Title: EIPR1 (EARP complex and GARP complex interacting protein 1) in Chlorocebus sabaeus

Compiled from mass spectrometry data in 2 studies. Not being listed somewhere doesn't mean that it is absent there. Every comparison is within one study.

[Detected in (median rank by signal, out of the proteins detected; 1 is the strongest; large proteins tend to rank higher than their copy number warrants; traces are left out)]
• COS-7 cells | rank 3200 of 7900 (1 study)
• Vero E6 cells (Chlorocebus sabaeus with Severe acute respiratory syndrome coronavirus 2) | rank 3300 of 6100 (1 study)
• Vero E6 cells | rank 3400 of 6100 (1 study)